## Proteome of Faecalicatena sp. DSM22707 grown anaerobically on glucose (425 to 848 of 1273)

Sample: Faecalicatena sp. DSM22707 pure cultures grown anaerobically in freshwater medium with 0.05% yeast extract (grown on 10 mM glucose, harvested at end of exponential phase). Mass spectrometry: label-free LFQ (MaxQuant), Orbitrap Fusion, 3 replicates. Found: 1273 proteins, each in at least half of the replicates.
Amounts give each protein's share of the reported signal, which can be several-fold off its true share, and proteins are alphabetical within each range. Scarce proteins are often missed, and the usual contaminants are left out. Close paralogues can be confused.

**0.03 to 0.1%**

| symbol | protein name |
| --- | --- |
| aroE | Shikimate dehydrogenase (NADP(+)) |
| asd | Aspartate-semialdehyde dehydrogenase |
| asnS | Asparagine--tRNA ligase |
| aspS | Aspartate--tRNA(Asp/Asn) ligase |
| bipA | Large ribosomal subunit assembly factor BipA |
| cbbX | CbbX protein |
| ddl | D-alanine--D-alanine ligase |
| ERS852491_01651 | Uncharacterized peptidase SA1530 |
| ERS852491_02390 | Methylmalonyl-CoA carboxyltransferase 5S subunit |
| fabG_1 | 3-oxoacyl-[acyl-carrier-protein] reductase |
| fabH | Beta-ketoacyl-[acyl-carrier-protein] synthase III |
| ftsE | Cell division ATP-binding protein FtsE |
| glmU | Bifunctional protein GlmU |
| glpK | Glycerol kinase |
| grpE | Protein GrpE |
| hisF | Imidazole glycerol phosphate synthase subunit HisF |
| hppA | Putative K(+)-stimulated pyrophosphate-energized sodium pump |
| leuB | 3-isopropylmalate dehydrogenase |
| leuC | 3-isopropylmalate dehydratase large subunit |
| leuS | Leucine--tRNA ligase |
| lysS | Lysine--tRNA ligase |
| mnmE_2 | tRNA modification GTPase MnmE |
| murE | UDP-N-acetylmuramoyl-L-alanyl-D-glutamate--2,6-diaminopimelate ligase |
| patA | Aminotransferase |
| plsX | Phosphate acyltransferase |
| pyrB | Aspartate carbamoyltransferase |
| rbfA | Ribosome-binding factor A |
| recA | Protein RecA |
| rnfB | Ion-translocating oxidoreductase complex subunit B |
| SAMN05216529_101102 | EDD domain protein, DegV family |
| SAMN05216529_101143 | 5-methylthioadenosine/S-adenosylhomocysteine deaminase |
| SAMN05216529_101150 | Aspartate carbamoyltransferase regulatory subunit |
| SAMN05216529_101152 | Nitroreductase |
| SAMN05216529_101260 | Phosphoesterase RecJ domain-containing protein |
| SAMN05216529_101324 | Sirohydrochlorin cobaltochelatase |
| SAMN05216529_101462 | DhaL domain-containing protein |
| SAMN05216529_101469 | Cytosol non-specific dipeptidase |
| SAMN05216529_101530 | Septum site-determining protein MinD |
| SAMN05216529_101591 | D-3-phosphoglycerate dehydrogenase |
| SAMN05216529_10195 | Transketolase |
| SAMN05216529_102258 | Penicillin-binding protein |
| SAMN05216529_102394 | Peptidase M16C associated domain-containing protein |
| SAMN05216529_102410 | Tartronate semialdehyde reductase |
| SAMN05216529_102440 | GatB/YqeY domain-containing protein |
| SAMN05216529_102453 | D-galactose/methyl-galactoside binding periplasmic protein MglB |
| SAMN05216529_1028 | S1 motif domain-containing protein |
| SAMN05216529_10312 | Amino acid ABC transporter ATP-binding protein, PAAT family |
| SAMN05216529_103176 | Phosphoribosylformylglycinamidine synthase |
| SAMN05216529_103355 | ABC-type nitrate/sulfonate/bicarbonate transport system, ATPase component |
| SAMN05216529_103361 | Putative ABC transport system ATP-binding protein |
| SAMN05216529_103407 | Uncharacterized protein |
| SAMN05216529_10394 | 23S rRNA (Guanosine2251-2'-O)-methyltransferase |
| SAMN05216529_104171 | L-xylulokinase |
| SAMN05216529_10422 | peptidylprolyl isomerase |
| SAMN05216529_104257 | Dihydrodiol dehydrogenase / D-xylose 1-dehydrogenase (NADP) |
| SAMN05216529_104273 | Methyl-accepting chemotaxis protein |
| SAMN05216529_104275 | Methyl-accepting chemotaxis protein |
| SAMN05216529_104343 | pyridoxal kinase |
| SAMN05216529_10436 | LysM domain-containing protein |
| SAMN05216529_10480 | ABC-2 type transport system ATP-binding protein |
| SAMN05216529_105260 | Methyltransferase domain-containing protein |
| SAMN05216529_105280 | TIGR00266 family protein |
| SAMN05216529_106100 | Heterodisulfide reductase subunit A |
| SAMN05216529_106101 | Coenzyme F420-reducing hydrogenase, delta subunit |
| SAMN05216529_106102 | 4Fe-4S dicluster domain-containing protein |
| SAMN05216529_106103 | 4Fe-4S dicluster containing protein |
| SAMN05216529_106104 | NAD(P)H-flavin reductase |
| SAMN05216529_106221 | Phosphate-specific transport system accessory protein PhoU |
| SAMN05216529_106227 | ATP-dependent Clp protease ATP-binding subunit ClpC |
| SAMN05216529_10683 | Nitroreductase |
| SAMN05216529_10699 | Heterodisulfide reductase subunit C |
| SAMN05216529_107180 | UDP-galactopyranose mutase |
| SAMN05216529_10773 | Malonyl CoA-acyl carrier protein transacylase |
| SAMN05216529_10778 | Biotin carboxylase |
| SAMN05216529_10815 | Spore germination protein YaaH |
| SAMN05216529_108175 | Glycine reductase |
| SAMN05216529_10951 | Amino acid ABC transporter ATP-binding protein, PAAT family |
| SAMN05216529_10952 | Cytidylate kinase |
| SAMN05216529_10985 | Flavorubredoxin |
| SAMN05216529_10990 | GMP synthase (glutamine-hydrolyzing) |
| SAMN05216529_10992 | Monosaccharide ABC transporter substrate-binding protein, CUT2 family |
| SAMN05216529_11317 | Trigger factor/foldase protein PrsA |
| SAMN05216529_1144 | Glycerate kinase |
| SAMN05216529_11456 | TrpR-related protein YerC/YecD |
| SAMN05216529_11622 | Mn-dependent transcriptional regulator, DtxR family |
| SAMN05216529_11935 | Thioredoxin reductase |
| SAMN05216529_11949 | Formate C-acetyltransferase |
| SAMN05216529_12247 | Glycine reductase |
| SAMN05216529_12312 | SseB protein N-terminal domain-containing protein |
| SAMN05216529_1232 | DUF5105 domain-containing protein |
| SAMN05216529_12330 | Peptidoglycan binding domain-containing protein |
| SAMN05216529_12528 | GTPase, G3E family |
| SAMN05216529_12624 | Lipoprotein |
| SAMN05216529_1287 | Aldo/keto reductase |
| SAMN05216529_12920 | DUF4867 domain-containing protein |
| SAMN05216529_1306 | Alpha-1,4 glucan phosphorylase |
| SAMN05216529_1353 | Betaine reductase |
| SAMN05216529_1362 | Thioredoxin |
| secY | Protein translocase subunit SecY |
| tdh | L-threonine 3-dehydrogenase |
| thrS | Threonine--tRNA ligase |
| tyrS | Tyrosine--tRNA ligase |
| xylB | Xylulose kinase |

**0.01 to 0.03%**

| gene name | protein |
| --- | --- |
| accA | Multifunctional fusion protein |
| argG | Argininosuccinate synthase |
| argH | Argininosuccinate lyase |
| argS | Arginine--tRNA ligase |
| aroA | 3-phosphoshikimate 1-carboxyvinyltransferase |
| aroC | Chorismate synthase |
| asnA | Aspartate--ammonia ligase |
| atpD | ATP synthase subunit beta |
| carA | Carbamoyl phosphate synthase small chain |
| carB | Carbamoyl phosphate synthase large chain |
| coaD | Phosphopantetheine adenylyltransferase |
| dacA | Diadenylate cyclase |
| dapL | LL-diaminopimelate aminotransferase |
| dapL_1 | LL-diaminopimelate aminotransferase |
| def | Peptide deformylase |
| deoC | Deoxyribose-phosphate aldolase |
| dnaJ | Chaperone protein DnaJ |
| engB | Probable GTP-binding protein EngB |
| era | GTPase Era |
| ERS852491_02361 | Dihydroxyacetone kinase |
| ERS852491_04123 | Domain of Uncharacterized Function (DUF1540) |
| fbp | Fructose-1,6-bisphosphatase class 3 |
| ffh | Signal recognition particle protein |
| fmt | Methionyl-tRNA formyltransferase |
| folE | GTP cyclohydrolase 1 |
| galK | Galactokinase |
| glgA1 | Glycogen synthase |
| glgB | 1,4-alpha-glucan branching enzyme GlgB |
| glnS | Glutamine--tRNA ligase |
| gltX | Glutamate--tRNA ligase |
| gmk | Guanylate kinase |
| gpsA | Glycerol-3-phosphate dehydrogenase [NAD(P)+] |
| hisC | Histidinol-phosphate aminotransferase |
| hisH | Imidazole glycerol phosphate synthase subunit HisH |
| ileS | Isoleucine--tRNA ligase |
| ispG | 4-hydroxy-3-methylbut-2-en-1-yl diphosphate synthase (flavodoxin) |
| ldh | L-lactate dehydrogenase |
| lexA | LexA repressor |
| lon | Lon protease |
| metAA | Homoserine O-acetyltransferase |
| metG | Methionine--tRNA ligase |
| mnmE | tRNA modification GTPase MnmE |
| murA | UDP-N-acetylglucosamine 1-carboxyvinyltransferase |
| murB | UDP-N-acetylenolpyruvoylglucosamine reductase |
| murC | UDP-N-acetylmuramate--L-alanine ligase |
| murD | UDP-N-acetylmuramoylalanine--D-glutamate ligase |
| murG | UDP-N-acetylglucosamine--N-acetylmuramyl-(pentapeptide) pyrophosphoryl-undecaprenol N-acetylglucosamine transferase |
| nadE | Glutamine-dependent NAD(+) synthetase |
| nnrE | Bifunctional NAD(P)H-hydrate repair enzyme |
| nrdR | Transcriptional repressor NrdR |
| nusB | Transcription antitermination protein NusB |
| obg | GTPase Obg |
| pfp_2 | ATP-dependent 6-phosphofructokinase |
| pheT | Phenylalanine--tRNA ligase beta subunit |
| polA | DNA polymerase I |
| potA | Spermidine/putrescine import ATP-binding protein PotA |
| ppk | Polyphosphate kinase |
| prfA | Peptide chain release factor 1 |
| pth | Peptidyl-tRNA hydrolase |
| purF | Amidophosphoribosyltransferase |
| purN | Phosphoribosylglycinamide formyltransferase |
| pyrD | Dihydroorotate dehydrogenase |
| pyrG | CTP synthase |
| pyrK | Dihydroorotate dehydrogenase B (NAD(+)), electron transfer subunit |
| radA | DNA repair protein RadA |
| rimO | Ribosomal protein uS12 methylthiotransferase RimO |
| rimP | Ribosome maturation factor RimP |
| rqcP | RQC P-site tRNA stabilizing factor |
| rsmH | Ribosomal RNA small subunit methyltransferase H |
| SAMN05216529_101100 | UPF0237 protein SAMN05216529_101100 |
| SAMN05216529_101107 | DUF177 domain-containing protein |
| SAMN05216529_101136 | ribose-phosphate diphosphokinase |
| SAMN05216529_101142 | Purine nucleoside phosphorylase |
| SAMN05216529_101144 | Molybdenum cofactor synthesis domain-containing protein |
| SAMN05216529_101149 | Phospho-2-dehydro-3-deoxyheptonate aldolase |
| SAMN05216529_101154 | Bifunctional chorismate mutase/prephenate dehydratase |
| SAMN05216529_101158 | TIGR00255 family protein |
| SAMN05216529_10120 | Aldose 1-epimerase |
| SAMN05216529_101219 | PH domain-containing protein |
| SAMN05216529_101244 | Nucleotidyl transferase |
| SAMN05216529_101247 | Acetolactate synthase small subunit |
| SAMN05216529_101256 | YlxR domain-containing protein |
| SAMN05216529_101264 | ABC-type lipoprotein export system, ATPase component |
| SAMN05216529_101273 | Membrane protease subunit, stomatin/prohibitin family, contains C-terminal Zn-ribbon domain |
| SAMN05216529_101284 | DUF3784 domain-containing protein |
| SAMN05216529_101305 | Putative ABC transport system substrate-binding protein |
| SAMN05216529_101310 | Amino acid ABC transporter ATP-binding protein, PAAT family |
| SAMN05216529_101312 | D-methionine transport system ATP-binding protein |
| SAMN05216529_101313 | D-methionine transport system permease protein |
| SAMN05216529_101326 | Precorrin-2/cobalt-factor-2 C20-methyltransferase |
| SAMN05216529_101328 | Precorrin-3 methyltransferase |
| SAMN05216529_101333 | Alpha-ribazole phosphatase |
| SAMN05216529_101338 | uroporphyrinogen-III C-methyltransferase |
| SAMN05216529_101342 | Oligopeptide transport system substrate-binding protein |
| SAMN05216529_101352 | CDP-6-deoxy-D-xylo-4-hexulose-3-dehydrase |
| SAMN05216529_101365 | PAS domain S-box-containing protein |
| SAMN05216529_101368 | NADH-quinone oxidoreductase subunit F |
| SAMN05216529_101373 | Dihydropteroate synthase |
| SAMN05216529_101402 | Methylenetetrahydrofolate reductase |
| SAMN05216529_101405 | [FeFe] hydrogenase, group B1/B3 |
| SAMN05216529_101411 | LemA protein |
| SAMN05216529_101414 | L-serine dehydratase |
| SAMN05216529_101439 | DNA-binding transcriptional regulator, MurR/RpiR family, contains HTH and SIS domains |
| SAMN05216529_101453 | Cell division protein ZapA |
| SAMN05216529_101456 | Beta-lactamase |
| SAMN05216529_101459 | Uncharacterized spore protein YtfJ |
| SAMN05216529_101461 | Uncharacterized conserved protein YloU, alkaline shock protein (Asp23) family |
| SAMN05216529_101471 | NOL1/NOP2/sun family putative RNA methylase |
| SAMN05216529_101496 | Radical SAM family uncharacterized protein |
| SAMN05216529_101501 | Aspartokinase |
| SAMN05216529_101508 | RNA-binding protein |
| SAMN05216529_101523 | Pyridoxal phosphate homeostasis protein |
| SAMN05216529_10157 | Diaminopimelate decarboxylase |
| SAMN05216529_101575 | Tetratricopeptide repeat-containing protein |
| SAMN05216529_101584 | Alanine racemase |
| SAMN05216529_101590 | Isopropylmalate/homocitrate/citramalate synthases |
| SAMN05216529_101593 | Acetolactate synthase |
| SAMN05216529_101598 | Peptidoglycan binding domain-containing protein |
| SAMN05216529_101603 | Uridine kinase |
| SAMN05216529_101631 | Stage 0 sporulation protein A homolog |
| SAMN05216529_10196 | Phosphoglycolate phosphatase |
| SAMN05216529_102128 | Transcriptional regulator, ArsR family |
| SAMN05216529_10219 | Rrf2 family protein |
| SAMN05216529_102195 | Stage 0 sporulation protein A homolog |
| SAMN05216529_10220 | Cystathionine gamma-synthase |
| SAMN05216529_102205 | Uncharacterized conserved protein |
| SAMN05216529_10224 | 2-desacetyl-2-hydroxyethyl bacteriochlorophyllide A dehydrogenase |
| SAMN05216529_102253 | Leucyl aminopeptidase (Aminopeptidase T) |
| SAMN05216529_102276 | Flagellar Assembly Protein A N-terminal region domain-containing protein |
| SAMN05216529_102319 | ATP-dependent Clp protease ATP-binding subunit ClpX |
| SAMN05216529_102321 | Uncharacterized conserved protein YdhG, YjbR/CyaY-like superfamily, DUF1801 family |
| SAMN05216529_102360 | NAD(+) diphosphatase |
| SAMN05216529_102363 | Peptidase T |
| SAMN05216529_102376 | Protein phosphatase |
| SAMN05216529_102377 | non-specific serine/threonine protein kinase |
| SAMN05216529_102399 | M18 family aminopeptidase |
| SAMN05216529_102448 | GTP diphosphokinase |
| SAMN05216529_102451 | Histidine--tRNA ligase |
| SAMN05216529_102473 | Homoserine dehydrogenase |
| SAMN05216529_102484 | branched-chain-amino-acid transaminase |
| SAMN05216529_102485 | NADPH2 dehydrogenase |
| SAMN05216529_10257 | Protein-export membrane protein SecG |
| SAMN05216529_10289 | Methyl-accepting chemotaxis sensory transducer with Cache sensor |
| SAMN05216529_103161 | Oxaloacetate decarboxylase, beta subunit |
| SAMN05216529_103177 | Integral membrane protein TIGR01906 |
| SAMN05216529_10318 | tryptophan synthase |
| SAMN05216529_103204 | Phosphatidylglycerol lysyltransferase C-terminal domain-containing protein |
| SAMN05216529_103212 | DUF4364 family protein |
| SAMN05216529_103220 | inorganic diphosphatase |
| SAMN05216529_10326 | dUTP diphosphatase |
| SAMN05216529_103269 | L-threonine aldolase |
| SAMN05216529_103279 | Uracil permease |
| SAMN05216529_10328 | Ribonucleoside-triphosphate reductase class III catalytic subunit |
| SAMN05216529_103302 | Alpha,alpha-phosphotrehalase |
| SAMN05216529_103303 | PTS system, trehalose-specific IIC component |
| SAMN05216529_103327 | Pyrimidine-nucleoside phosphorylase |
| SAMN05216529_103339 | Uncharacterized protein |
| SAMN05216529_103340 | Acyl-CoA hydrolase |
| SAMN05216529_103357 | ABC-type nitrate/sulfonate/bicarbonate transport system, permease component |
| SAMN05216529_103360 | Putative ABC transport system permease protein |
| SAMN05216529_10380 | Methyl-accepting chemotaxis protein |
| SAMN05216529_10387 | Predicted membrane protein |
| SAMN05216529_10397 | Serine acetyltransferase |
| SAMN05216529_104106 | Uncharacterized protein YbcI |
| SAMN05216529_104113 | 3'-5' exoribonuclease |
| SAMN05216529_104137 | Sugar phosphate isomerase/epimerase |
| SAMN05216529_104155 | Ribose 5-phosphate isomerase B |
| SAMN05216529_104159 | Cyclic-di-AMP phosphodiesterase |
| SAMN05216529_10416 | S-adenosyl-l-methionine hydroxide adenosyltransferase |
| SAMN05216529_104161 | phosphoenolpyruvate--glycerone phosphotransferase |
| SAMN05216529_104190 | Zinc carboxypeptidase |
| SAMN05216529_104234 | Inositol transport system substrate-binding protein |
| SAMN05216529_10424 | Type II secretion system protein G |
| SAMN05216529_104285 | L-fucose isomerase |
| SAMN05216529_10430 | S1 motif domain-containing protein |
| SAMN05216529_104314 | Predicted dehydrogenase |
| SAMN05216529_104338 | Uncharacterized conserved protein, DUF1015 family |
| SAMN05216529_10434 | DNA-binding transcriptional regulator, GntR family |
| SAMN05216529_10441 | Nicotinate phosphoribosyltransferase |
| SAMN05216529_10464 | Cytidylate kinase |
| SAMN05216529_10465 | Branched-chain amino acid transport system ATP-binding protein |
| SAMN05216529_10466 | Amino acid/amide ABC transporter ATP-binding protein 1, HAAT family |
| SAMN05216529_10473 | L-2-amino-thiazoline-4-carboxylic acid hydrolase |
| SAMN05216529_105101 | Aminotransferase |
| SAMN05216529_105102 | DNA-binding transcriptional regulator, Lrp family |
| SAMN05216529_105125 | Uncharacterized protein |
| SAMN05216529_105146 | Aminobenzoyl-glutamate utilization protein B |
| SAMN05216529_105173 | Uncharacterized protein |
| SAMN05216529_105179 | Predicted hydrolase, HD superfamily |
| SAMN05216529_105207 | 5-dehydro-2-deoxygluconokinase |
| SAMN05216529_105229 | Uncharacterized protein |
| SAMN05216529_105256 | H+-ATPase subunit E/Vma4 |
| SAMN05216529_105271 | OST-HTH/LOTUS domain-containing protein |
| SAMN05216529_10567 | Stage 0 sporulation protein A homolog |
| SAMN05216529_106125 | Phosphate propanoyltransferase |
| SAMN05216529_106146 | Monosaccharide ABC transporter substrate-binding protein, CUT2 family |
| SAMN05216529_106147 | L-ribulose-5-phosphate 3-epimerase |
| SAMN05216529_106154 | Aldo/keto reductase |
| SAMN05216529_106160 | Monosaccharide ABC transporter membrane protein, CUT2 family |
| SAMN05216529_106169 | Rhamnulokinase/L-fuculokinase |
| SAMN05216529_106173 | PTS system sucrose-specific IIA component, Glc family /PTS system sucrose-specific IIB component, Glc family /PTS system sucrose-specific IIC component, Glc family |
| SAMN05216529_106230 | DUF1349 domain-containing protein |
| SAMN05216529_10635 | Fructose-bisphosphate aldolase, class II |
| SAMN05216529_10636 | D-lyxose ketol-isomerase |
| SAMN05216529_10645 | Aminomethyltransferase |
| SAMN05216529_10658 | Ribose transport system substrate-binding protein |
| SAMN05216529_10666 | Arabinosaccharide transport system substrate-binding protein |
| SAMN05216529_10675 | DUF5714 domain-containing protein |
| SAMN05216529_10685 | Phosphoglucomutase |
| SAMN05216529_10696 | Nitroreductase |
| SAMN05216529_10698 | Heterodisulfide reductase subunit B |
| SAMN05216529_107129 | Uncharacterized protein |
| SAMN05216529_107131 | D-proline reductase (Dithiol) PrdD |
| SAMN05216529_107171 | Amino acid ABC transporter ATP-binding protein, PAAT family |
| SAMN05216529_107176 | Tryptophan--tRNA ligase |
| SAMN05216529_107202 | dITP/XTP pyrophosphatase |
| SAMN05216529_107213 | Glycerol-3-phosphate dehydrogenase |
| SAMN05216529_107223 | Glycosyltransferase involved in cell wall bisynthesis |
| SAMN05216529_107227 | Nicotinamide-nucleotide adenylyltransferase/phosphinothricin biosynthesis protein PhpF |
| SAMN05216529_107230 | ATP-dependent RNA helicase CshA |
| SAMN05216529_107236 | RND family efflux transporter, MFP subunit |
| SAMN05216529_10772 | Probable nitronate monooxygenase |
| SAMN05216529_10780 | Probable nitronate monooxygenase |
| SAMN05216529_10783 | Uncharacterized protein |
| SAMN05216529_10786 | Nitroreductase |
| SAMN05216529_108100 | 3-oxoacyl-[acyl-carrier protein] reductase |
| SAMN05216529_108101 | Nucleobase:cation symporter-2, NCS2 family |
| SAMN05216529_108115 | Stage II sporulation protein E |
| SAMN05216529_108117 | Hypoxanthine phosphoribosyltransferase |
| SAMN05216529_10817 | L-threonylcarbamoyladenylate synthase |
| SAMN05216529_108171 | Ala-tRNA(Pro) deacylase |
| SAMN05216529_108174 | Glycine reductase |
| SAMN05216529_10819 | dCMP deaminase |
| SAMN05216529_10832 | histidine kinase |
| SAMN05216529_10842 | FHA domain-containing protein |
| SAMN05216529_10853 | Beta propeller domain-containing protein |
| SAMN05216529_109132 | DNA-binding transcriptional regulator, MerR family |
| SAMN05216529_10950 | Polar amino acid transport system permease protein/polar amino acid transport system substrate-binding protein |
| SAMN05216529_110102 | Monosaccharide ABC transporter substrate-binding protein, CUT2 family |
| SAMN05216529_110106 | L-iditol 2-dehydrogenase |
| SAMN05216529_110110 | Monosaccharide ABC transporter substrate-binding protein, CUT2 family |
| SAMN05216529_110116 | Raffinose/stachyose/melibiose transport system substrate-binding protein |
| SAMN05216529_11027 | ribose-phosphate diphosphokinase |
| SAMN05216529_11050 | Pyruvate kinase |
| SAMN05216529_11074 | Monosaccharide ABC transporter substrate-binding protein, CUT2 family |
| SAMN05216529_11114 | NAD(P)-dependent dehydrogenase, short-chain alcohol dehydrogenase family |
| SAMN05216529_11148 | L-iditol 2-dehydrogenase |
| SAMN05216529_11185 | Monosaccharide ABC transporter substrate-binding protein, CUT2 family |
| SAMN05216529_112101 | Monosaccharide ABC transporter substrate-binding protein, CUT2 family |
| SAMN05216529_11261 | Serine protease Do |
| SAMN05216529_11282 | asparagine synthase (glutamine-hydrolyzing) |
| SAMN05216529_11312 | Phosphoglycolate phosphatase |
| SAMN05216529_11321 | Cytidylate kinase |
| SAMN05216529_11324 | Cell envelope-related function transcriptional attenuator common domain-containing protein |
| SAMN05216529_11325 | NDP-sugar epimerase, includes UDP-GlcNAc-inverting 4,6-dehydratase FlaA1 and capsular polysaccharide biosynthesis protein EpsC |
| SAMN05216529_11351 | Lipoprotein yerB |
| SAMN05216529_11354 | Flavorubredoxin |
| SAMN05216529_1137 | Carboxynorspermidine dehydrogenase |
| SAMN05216529_11392 | Monosaccharide ABC transporter substrate-binding protein, CUT2 family |
| SAMN05216529_11396 | Probable phosphoglycerate mutase |
| SAMN05216529_11455 | DUF1836 domain-containing protein |
| SAMN05216529_11457 | Putative hydrolase |
| SAMN05216529_11460 | Uncharacterized protein |
| SAMN05216529_11472 | Glutathione-binding protein GsiB |
| SAMN05216529_1148 | Mannose-6-phosphate isomerase, cupin superfamily |
| SAMN05216529_11511 | ABC-2 type transport system ATP-binding protein |
| SAMN05216529_11612 | Dihydropyrimidinase |
| SAMN05216529_11615 | Selenium-dependent xanthine dehydrogenase |
| SAMN05216529_1164 | Carbamate kinase |
| SAMN05216529_11641 | Amino acid/polyamine/organocation transporter, APC superfamily |
| SAMN05216529_1168 | Diaminopropionate ammonia-lyase |
| SAMN05216529_11730 | Uncharacterized protein |
| SAMN05216529_11741 | Putative pre-16S rRNA nuclease |
| SAMN05216529_11752 | Molybdenum cofactor synthesis domain-containing protein |
| SAMN05216529_11812 | C_GCAxxG_C_C family probable redox protein |
| SAMN05216529_11819 | FAD-dependent protein C-terminal domain-containing protein |
| SAMN05216529_11851 | Predicted ATPase of the ABC class |
| SAMN05216529_11861 | LSU ribosomal protein L25P |
| SAMN05216529_1198 | Ribosomal-protein-alanine acetyltransferase/tRNA threonylcarbamoyl adenosine modification protein YeaZ,TIGR03725 |
| SAMN05216529_12111 | Type IV pilus assembly protein PilC |
| SAMN05216529_12126 | Cell fate regulator YaaT, PSP1 superfamily (Controls sporulation, competence, biofilm development) |
| SAMN05216529_12127 | DNA polymerase III subunit delta' |
| SAMN05216529_12140 | Kynurenine formamidase |
| SAMN05216529_12142 | 6-phosphogluconate dehydrogenase, decarboxylating |
| SAMN05216529_12251 | Thioredoxin reductase (NADPH) |
| SAMN05216529_1228 | Cellooligosaccharide-binding protein |
| SAMN05216529_12333 | Catechol 2,3-dioxygenase |
| SAMN05216529_12342 | Imidazolonepropionase |
| SAMN05216529_12412 | Predicted aconitase subunit 2 |
| SAMN05216529_12429 | Molecular chaperone DnaJ |
| SAMN05216529_12529 | Exodeoxyribonuclease-3 |
| SAMN05216529_12538 | Sodium transport system permease protein |
| SAMN05216529_12539 | Sodium transport system ATP-binding protein |
| SAMN05216529_12629 | 2,3-bisphosphoglycerate-independent phosphoglycerate mutase |
| SAMN05216529_1268 | Glucokinase |
| SAMN05216529_1269 | Penicillin-binding protein 1A |
| SAMN05216529_12712 | Chromosome partitioning protein, ParB family |
| SAMN05216529_12713 | Sporulation initiation inhibitor protein Soj |
| SAMN05216529_12719 | YidC/Oxa1 family membrane protein insertase |
| SAMN05216529_12725 | Ribosome-associated protein |
| SAMN05216529_12729 | Chemoreceptor zinc-binding domain-containing protein |
| SAMN05216529_1277 | 5-nitroimidazole antibiotic resistance protein |
| SAMN05216529_12810 | 2-dehydropantoate 2-reductase |
| SAMN05216529_12820 | 3-deoxy-D-arabinoheptulosonate-7-phosphate synthase |
| SAMN05216529_12830 | Uncharacterized protein |
| SAMN05216529_12910 | Glycerol dehydrogenase |
| SAMN05216529_1303 | Peptidase family M23 |
| secA | Protein translocase subunit SecA |
| secD | Multifunctional fusion protein |
| selA | L-seryl-tRNA(Sec) selenium transferase |
| serA_1 | D-3-phosphoglycerate dehydrogenase |
| thiH_2 | 2-iminoacetate synthase |
| thrC | Threonine synthase |
| thyA | Thymidylate synthase |
| uvrA | UvrABC system protein A |
| valS | Valine--tRNA ligase |
| xpt | Xanthine phosphoribosyltransferase |
| xylG_1 | Xylose import ATP-binding protein XylG |
| ybbH_1 | Uncharacterized HTH-type transcriptional regulator ybbH |
| ychF | Ribosome-binding ATPase YchF |
| yheS_2 | Uncharacterized ABC transporter ATP-binding protein YheS |